**lptE, LPS-assembly lipoprotein LptE in Pseudomonas aeruginosa [Q9HX32]**

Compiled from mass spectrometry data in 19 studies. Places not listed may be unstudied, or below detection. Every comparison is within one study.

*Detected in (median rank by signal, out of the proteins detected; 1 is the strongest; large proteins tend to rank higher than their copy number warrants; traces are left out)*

cultured cells (Pseudomonas aeruginosa with Pseudomonas phage WCHPA-P1) [#170 of 3400 (1 study)]
cultured cells [#280 of 2800 (15 studies, middle half 220 to 460)]
intracellular in epithelial cells (Pseudomonas aeruginosa with Homo sapiens) [#380 of 4200 (1 study)]
cultured cells (Pseudomonas aeruginosa with Pseudomonas phage phiKZ) [#380 of 3000 (2 studies, 280 to 480)]
pellicle biofilm [#530 of 1800 (1 study)]

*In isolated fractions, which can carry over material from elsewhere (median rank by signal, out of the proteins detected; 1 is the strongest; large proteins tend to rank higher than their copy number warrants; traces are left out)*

cultured cells, membranes [#13 of 430 (1 study)]
cultured cells, outer membrane [#18 of 490 (1 study)]
cultured cells, extracellular vesicles [#100 of 1500 (2 studies, 86 to 120)]

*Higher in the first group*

Pseudomonas aeruginosa clinical isolate LESB58 grown in cation-adjusted Mueller-Hinton broth; carbenicillin (4 h) vs untreated 4 h control: 1.8-fold (n=4)